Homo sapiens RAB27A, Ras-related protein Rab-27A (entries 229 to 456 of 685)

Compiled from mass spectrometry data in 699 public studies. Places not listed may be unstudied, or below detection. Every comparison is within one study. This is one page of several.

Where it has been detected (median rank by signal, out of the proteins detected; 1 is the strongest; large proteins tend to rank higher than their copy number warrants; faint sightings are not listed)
MCF10A cells [no. 2900 of 7300 (4 studies, 1900 to 3500)]
pancreatic stroma [no. 2500 of 5300 (1 study)]
Kasumi-1 cells [no. 2600 of 5900 (1 study)]
trophectoderm stem cells [no. 1900 of 3000 (1 study)]
conventional CD4+ T cells [no. 1900 of 3000 (1 study)]
Calu-3 cells [no. 2900 of 7400 (2 studies, 2800 to 3100)]
induced hepatocytes [no. 2600 of 5900 (1 study)]
olfactory mucosa [no. 2000 of 3300 (1 study)]
adrenal gland [no. 2900 of 6900 (2 studies, 1800 to 3900)]
WaGa cells (Homo sapiens with Merkel cell polyomavirus) [no. 2200 of 4200 (1 study)]
cardiac microtissue [no. 2000 of 3300 (1 study)]
iPSC-derived cardioids [no. 2300 of 4600 (1 study)]
OPM-2 cells [no. 3100 of 8100 (1 study)]
monocyte-derived mature dendritic cells [no. 2200 of 3900 (1 study)]
astrocytes (Homo sapiens with Severe acute respiratory syndrome coronavirus 2) [no. 2600 of 5600 (1 study)]
1321N1 cells [no. 3600 of 11000 (1 study)]
iPSC-derived macrophages [no. 2500 of 5300 (3 studies, 1700 to 5900)]
urinary bladder [no. 2400 of 4600 (1 study)]
umbilical vein endothelial cells [no. 2700 of 5900 (3 studies, 1500 to 4200)]
HSB-2 cells [no. 2100 of 3300 (1 study)]
HEL92.1.7 cells [no. 2700 of 5800 (1 study)]
H4 cells [no. 2600 of 5100 (1 study)]
MDA-MB-231 cells [no. 2500 of 5000 (20 studies, middle half 1800 to 3300)]
skin tumor [no. 2900 of 6500 (1 study)]
pancreatic stellate cells [no. 2400 of 4200 (1 study)]
cancer-associated fibroblasts [no. 3000 of 6700 (2 studies, 2600 to 3400)]
TT cells [no. 3300 of 8100 (1 study)]
pericytes (Homo sapiens with Severe acute respiratory syndrome coronavirus 2) [no. 2900 of 6500 (1 study)]
ME-1 cells [no. 2800 of 5800 (1 study)]
LNCaP cells [no. 3000 of 6600 (3 studies, 1900 to 3600)]
tonsil [no. 2600 of 5000 (1 study)]
pericytes [no. 2900 of 6500 (1 study)]
ovarian tumor [no. 3100 of 7300 (3 studies, 2600 to 4200)]
RPE1 cells [no. 2600 of 5100 (2 studies, 2400 to 2800)]
renal proximal tubular epithelial cells (Homo sapiens with BK polyomavirus) [no. 3200 of 7500 (1 study)]
T47D cells [no. 2900 of 6400 (2 studies, 2900 to 3000)]
hepatocyte spheroids [no. 2200 of 3700 (1 study)]
pericytes (Homo sapiens with Human immunodeficiency virus 1 with Severe acute respiratory syndrome coronavirus 2) [no. 3000 of 6500 (1 study)]
TEX cells [no. 3000 of 6800 (1 study)]
Merkel cell carcinoma xenograft tumor (Homo sapiens with Mus musculus) [no. 3800 of 11000 (1 study)]
SK-MEL-147 cells [no. 3300 of 8000 (1 study)]
Calu-3 cells (Homo sapiens with Severe acute respiratory syndrome coronavirus 2) [no. 3200 of 7400 (3 studies, 2900 to 3300)]
aortic valve [no. 2300 of 3800 (1 study)]
KARPAS-45 cells [no. 2200 of 3400 (1 study)]
head and neck squamous cell carcinoma tumor [no. 3600 of 9200 (1 study)]
imBMEP-A cells [no. 2200 of 3500 (1 study)]
IGROV1 cells [no. 2700 of 5200 (1 study)]
renal proximal tubular epithelial cells [no. 3300 of 7500 (1 study)]
PeTa cells [no. 2300 of 3700 (1 study)]
iPSC-derived microglia [no. 3000 of 6500 (1 study)]
MKL-1 cells (Homo sapiens with Merkel cell polyomavirus) [no. 2400 of 3900 (1 study)]
OV81.2 cells [no. 3200 of 7200 (1 study)]
HCC1937 cells [no. 2400 of 4100 (1 study)]
cervical squamous cell carcinoma cells [no. 3000 of 6300 (1 study)]
CaOV3 cells [no. 2700 of 5000 (1 study)]
patient-derived tumoroids [no. 3100 of 6600 (1 study)]
Ramos cells [no. 3100 of 6600 (3 studies, 2600 to 4400)]
brain [no. 2600 of 4500 (2 studies, 1600 to 3500)]
dermal fibroblasts [no. 3000 of 6100 (4 studies, 1200 to 3300)]
tumor [no. 3000 of 6200 (1 study)]
PSN1 cells [no. 3600 of 8900 (1 study)]
AC16 cells [no. 3100 of 6500 (2 studies, 2600 to 3600)]
monocyte-derived mature dendritic cells (Homo sapiens with Human alphaherpesvirus 2) [no. 2400 of 3900 (1 study)]
hepatic stellate cells [no. 3100 of 6400 (1 study)]
gastric cancer cell lines [no. 3300 of 7500 (1 study)]
pancreatic duct-like organoids [no. 2400 of 3900 (1 study)]
SEM cells [no. 3500 of 8100 (1 study)]
MRC-5 cells (Homo sapiens with Simian adenovirus Y25 with Severe acute respiratory syndrome coronavirus 2) [no. 3000 of 5900 (1 study)]
gingival fibroblasts (Homo sapiens with Human alphaherpesvirus 1) [no. 2800 of 5200 (1 study)]
THP-1 macrophages (Homo sapiens with Vaccinia virus) [no. 3300 of 7200 (1 study)]
BLM cells [no. 3500 of 7700 (1 study)]
lentoid bodies [no. 3700 of 8700 (1 study)]
HaCaT cells [no. 3300 of 7100 (4 studies, 1200 to 4500)]
cultured cancer cells [no. 3600 of 8300 (1 study)]
MEL202 R625G-DEG cells [no. 3500 of 7900 (1 study)]
naive T cells [no. 2900 of 5400 (1 study)]
teratoma [no. 2300 of 3400 (1 study)]
coronary artery endothelial cells [no. 2800 of 4800 (1 study)]
stratum corneum [no. 2400 of 3500 (1 study)]
MRC-5 cells [no. 2700 of 4700 (2 studies, 2400 to 3100)]
HUVEC [no. 3500 of 7500 (4 studies, 1800 to 4400)]
SET-2 cells [no. 3100 of 5900 (1 study)]
PANC-1 cells [no. 3700 of 8400 (3 studies, 2800 to 5600)]
ES-2 cells [no. 2800 of 4800 (1 study)]
U2OS cells [no. 3500 of 7600 (7 studies, 1900 to 5200)]
BT-549 cells [no. 3400 of 7200 (2 studies, 2100 to 4800)]
SK-MEL-239 cells [no. 2800 of 4700 (1 study)]
limbal epithelial stem cells [no. 2600 of 4100 (1 study)]
medulloblastoma [no. 3600 of 7700 (2 studies, 2000 to 5200)]
femoral artery [no. 2500 of 3600 (1 study)]
SK-OV-3 cells [no. 2900 of 4900 (2 studies, 2500 to 3300)]
A2780 cells [no. 3300 of 6300 (2 studies, 2300 to 4400)]
U251 cells [no. 3100 of 5400 (3 studies, 1400 to 3200)]
KYSE-270 cells [no. 3800 of 8300 (1 study)]
colorectal cancer organoids [no. 3300 of 6200 (1 study)]
microglia [no. 3600 of 7200 (1 study)]
MIA PaCa-2 cells [no. 3600 of 7400 (2 studies, 2200 to 5100)]
MCF-7 cells [no. 3600 of 7300 (12 studies, middle half 3200 to 4500)]
iPSC-derived myoblasts [no. 3200 of 5700 (1 study)]
OECM-1 cells [no. 3500 of 6700 (1 study)]
dermal lymphatic endothelial cells [no. 2900 of 4600 (1 study)]
HEK293 Flp-In cells [no. 3900 of 8400 (1 study)]
NCI-H1568 cells [no. 3600 of 7200 (1 study)]
foreskin fibroblasts [no. 3000 of 4800 (1 study)]
fibroblasts (Homo sapiens with human cytomegalovirus) [no. 3500 of 6600 (1 study)]
ovarian carcinoma [no. 2900 of 4400 (1 study)]
A431 cells [no. 3900 of 8000 (2 studies, 3000 to 4700)]
HFFF-TERT fibroblasts (Homo sapiens with Human betaherpesvirus 5) [no. 3800 of 7800 (1 study)]
SiHa cells (Homo sapiens with Human papillomavirus type 16) [no. 2700 of 3900 (1 study)]
MEG-01 cells [no. 3700 of 7300 (2 studies, 3000 to 4400)]
DLD-1 cells [no. 4200 of 9300 (2 studies, 3100 to 5300)]
HepG2 cells [no. 3900 of 8200 (9 studies, middle half 3700 to 4200)]
KM12 cells [no. 2800 of 4300 (1 study)]
ARPE-19 cells [no. 4000 of 8300 (1 study)]
HAP1 cells [no. 3700 of 7200 (8 studies, middle half 3500 to 4300)]
BT-20 cells [no. 4000 of 8100 (1 study)]
glioma stem cells [no. 4100 of 8500 (2 studies, 3400 to 4800)]
A-498 cells [no. 3800 of 7400 (1 study)]
HSMM-C3 cells [no. 2900 of 4100 (1 study)]
IMR-90 cells [no. 3900 of 7500 (1 study)]
OE33 cells [no. 3300 of 5500 (1 study)]
A549 cells [no. 3900 of 7700 (12 studies, middle half 3600 to 4500)]
keratinocytes [no. 3100 of 4900 (1 study)]
AGS cells [no. 3300 of 5300 (3 studies, 3200 to 4000)]
OVSAHO cells [no. 3200 of 5000 (1 study)]
KM12SM cells [no. 3700 of 6700 (1 study)]
COR-L24 cells [no. 4200 of 8500 (1 study)]
prostate cancer cells [no. 4100 of 8400 (2 studies, 2800 to 5400)]
HEK293 cells [no. 3900 of 7300 (12 studies, middle half 3500 to 4500)]
fibroblasts (Homo sapiens with Human betaherpesvirus 5) [no. 3800 of 6900 (1 study)]
hTERT RPE-1 cells [no. 4000 of 7800 (2 studies, 3500 to 4500)]
Huh7 cells [no. 3900 of 7400 (9 studies, middle half 3300 to 4200)]
endothelial cells [no. 3000 of 4300 (1 study)]
jejunal enteroids [no. 3700 of 6700 (1 study)]
SUM159PT cells [no. 3400 of 5600 (5 studies, 1700 to 4000)]
Hs 578T cells [no. 3500 of 5800 (1 study)]
Huh7 cells (Homo sapiens with SARS coronavirus) [no. 3700 of 6500 (1 study)]
PNT1A cells [no. 3400 of 5300 (1 study)]
HFFF-TERT fibroblasts (Homo sapiens with Vaccinia virus) [no. 3800 of 6900 (2 studies, 2300 to 5300)]
DKFZ-BT40 cells [no. 3500 of 5600 (1 study)]
MDA-MB-468 cells [no. 4300 of 8800 (2 studies, 4300 to 4400)]
glioblastoma cells [no. 3800 of 6800 (4 studies, 1800 to 4700)]
LM2 cells [no. 4000 of 7400 (1 study)]
soleus muscle [no. 3500 of 5800 (1 study)]
A549 cells (Homo sapiens with Influenza A virus) [no. 4300 of 8600 (3 studies, 3500 to 5900)]
urothelial cells (Homo sapiens with BK polyomavirus) [no. 4000 of 7500 (1 study)]
Ishikawa cells [no. 3900 of 6800 (1 study)]
anterior lens capsule [no. 3500 of 5500 (1 study)]
fibroblasts (Homo sapiens with Murine respirovirus) [no. 4000 of 7300 (1 study)]
SW1990 cells [no. 3900 of 7000 (1 study)]
HCCLM3 cells [no. 3600 of 5800 (1 study)]
urothelial cells [no. 4100 of 7500 (1 study)]
22Rv1 cells [no. 3800 of 6300 (4 studies, 2500 to 4200)]
PC-3 cells [no. 4000 of 7200 (4 studies, 3300 to 4400)]
HLE-B3 cells [no. 3200 of 4600 (1 study)]
HMC3 cells [no. 4300 of 8100 (2 studies, 3000 to 5500)]
breast tumor [no. 3300 of 4900 (3 studies, 1600 to 3500)]
SW480 cells [no. 4100 of 7500 (2 studies, 3800 to 4400)]
HCT-15 cells [no. 3600 of 5900 (2 studies, 3300 to 4000)]
HaCaT cells (Homo sapiens with Human alphaherpesvirus 1) [no. 3600 of 5800 (1 study)]
HEK293T cells [no. 4400 of 8500 (4 studies, 3000 to 6300)]
MOLT-4 cells [no. 3700 of 6100 (1 study)]
Huh7 cells (Homo sapiens with MERS coronavirus) [no. 4000 of 6900 (1 study)]
Hep3B2.1-7 cells [no. 3900 of 6600 (1 study)]
testis [no. 3600 of 5700 (1 study)]
colon organoids [no. 4100 of 7500 (1 study)]
OCI-Ly1 cells [no. 4300 of 7900 (1 study)]
HFFF2 cells [no. 3900 of 6700 (1 study)]
low-grade serous ovarian carcinoma cell lines [no. 3600 of 5500 (1 study)]
NIH:OVCAR-3 cells [no. 3400 of 4900 (1 study)]
HFFF-TERT fibroblasts [no. 4000 of 6900 (2 studies, 2400 to 5600)]
Panc 10.05 cells [no. 3600 of 5500 (1 study)]
A549-ACE2 cells (Homo sapiens with Severe acute respiratory syndrome coronavirus 2) [no. 3900 of 6300 (1 study)]
mesangial cells [no. 4000 of 6800 (1 study)]
OVCAR-3 cells [no. 4500 of 8700 (2 studies, 4500 to 4600)]
DAOY cells [no. 3800 of 5900 (2 studies, 3100 to 4500)]
cancer cell lines [no. 4000 of 6600 (1 study)]
LS180 cells [no. 5100 of 11000 (1 study)]
kidney tubular epithelial cells [no. 4700 of 9200 (1 study)]
HT-29 cells [no. 4700 of 9100 (3 studies, 3000 to 4800)]
SH-SY5Y cells [no. 4400 of 8000 (6 studies, 3500 to 6400)]
Flp-In T-REx 293 cells [no. 4500 of 8300 (1 study)]
SaOS-2 cells [no. 4100 of 7000 (1 study)]
SNU-423 cells [no. 4000 of 6600 (1 study)]
AMO-1 cells [no. 3600 of 5300 (1 study)]
JJN-3 cells [no. 4600 of 8400 (1 study)]
A549-ACE2 cells [no. 4000 of 6300 (1 study)]
giant cell tumor of bone cells [no. 4200 of 7000 (1 study)]
NCI-H929 cells [no. 4700 of 8500 (1 study)]
Caco-2 cells (Homo sapiens with Severe acute respiratory syndrome coronavirus 2) [no. 4300 of 7400 (1 study)]
Caco-2 cells [no. 4300 of 7400 (1 study)]
iPSC-derived endothelial cells [no. 4200 of 6700 (1 study)]
RS4;11 cells [no. 3900 of 5800 (1 study)]
GAMG cells [no. 4400 of 7400 (1 study)]
myocardium [no. 4000 of 6000 (1 study)]
NCI-H292 cells [no. 4000 of 6000 (1 study)]
HCT116 cells [no. 4400 of 7400 (5 studies, 3600 to 6400)]
bone marrow mesenchymal stem cells [no. 4300 of 7100 (1 study)]
NALM-6 cells [no. 4700 of 8100 (1 study)]
1BR3-hTERT cells [no. 4400 of 7400 (1 study)]
BE(2)-C cells [no. 4500 of 7400 (1 study)]
iPSC-derived cardiomyocytes [no. 4900 of 8800 (2 studies, 3500 to 6400)]
white matter [no. 4400 of 6900 (1 study)]
KM12C cells [no. 4300 of 6800 (1 study)]
A375 cells [no. 4300 of 6600 (2 studies, 3200 to 5500)]
cardiac organoids [no. 4300 of 6600 (1 study)]
OCI-AML5 cells [no. 4100 of 5900 (1 study)]
induced pluripotent stem cells [no. 4700 of 7800 (4 studies, 4200 to 5000)]
embryonic stem cells [no. 4600 of 7200 (1 study)]
valve interstitial cells [no. 4700 of 7600 (1 study)]
skin organoid epidermis [no. 4500 of 7100 (1 study)]
GP2d cells [no. 4300 of 6200 (1 study)]
cultured breast cell line [no. 4600 of 6900 (1 study)]
SW620 cells [no. 4500 of 6700 (2 studies, 4300 to 4600)]
MelJuSo cells [no. 4500 of 6700 (1 study)]
osteoblasts [no. 4700 of 7100 (1 study)]
SNU-C5 cells (Homo sapiens with Escherichia coli) [no. 5300 of 9100 (1 study)]
iPSC-derived cardiac cells [no. 4700 of 6800 (1 study)]
RC-K8 cells [no. 5000 of 7800 (1 study)]
osteosarcoma cells [no. 4800 of 7100 (1 study)]
SNU-C5 cells [no. 5100 of 8000 (1 study)]
mammary xenograft tumor (Homo sapiens with Mus musculus) [no. 5200 of 8100 (1 study)]
KBM-7 cells [no. 5000 of 7500 (1 study)]
medulloblastoma tumor [no. 5300 of 8300 (1 study)]
hESC-derived organoids [no. 5000 of 7200 (1 study)]
SK-N-BE(2) cells [no. 5100 of 7600 (1 study)]
Huh7 cells (Homo sapiens with Severe acute respiratory syndrome coronavirus 2) [no. 5200 of 7600 (1 study)]
T-REx-293 cells [no. 6100 of 8900 (1 study)]